Title: DAPK3 protein (DAPK3) in Bos taurus

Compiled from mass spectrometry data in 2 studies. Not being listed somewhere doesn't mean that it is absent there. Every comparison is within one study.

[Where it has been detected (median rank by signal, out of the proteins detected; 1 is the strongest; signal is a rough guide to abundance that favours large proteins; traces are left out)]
MDBK cells: #1600 of 3100 (1 study)
MDBK cells (Bos taurus with Caprine alphaherpesvirus 1): #1700 of 3100 (1 study)
granulosa cells: #2800 of 4100 (1 study)